**thyA (Thymidylate synthase) in Pseudomonas aeruginosa [Q9I6F1]**

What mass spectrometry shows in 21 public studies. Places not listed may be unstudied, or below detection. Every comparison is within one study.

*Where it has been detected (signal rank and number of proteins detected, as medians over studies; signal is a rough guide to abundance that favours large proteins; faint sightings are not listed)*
- cultured cells (Pseudomonas aeruginosa with Pseudomonas phage phiKZ); rank 650 of 3000 (2 studies, 540 to 750)
- cultured cells (Pseudomonas aeruginosa with Pseudomonas phage WCHPA-P1); rank 700 of 3400 (1 study)
- cultured cells; rank 910 of 2800 (17 studies, middle half 690 to 1400)
- intracellular in epithelial cells (Pseudomonas aeruginosa with Homo sapiens); rank 1300 of 4200 (1 study)

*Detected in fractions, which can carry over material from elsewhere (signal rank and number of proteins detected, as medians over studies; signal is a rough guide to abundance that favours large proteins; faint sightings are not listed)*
- cultured cells, soluble fraction; rank 500 of 2200 (1 study)

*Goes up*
- Pseudomonas aeruginosa UCBPP-PA14 cells in MOPS minimal medium | nutrient-replete growth vs 48 h nitrogen starvation | 2.7-fold (n=4)
- Pseudomonas aeruginosa PA14 liquid cultures | 3 h vs 1 h of growth | 1.9-fold (n=4)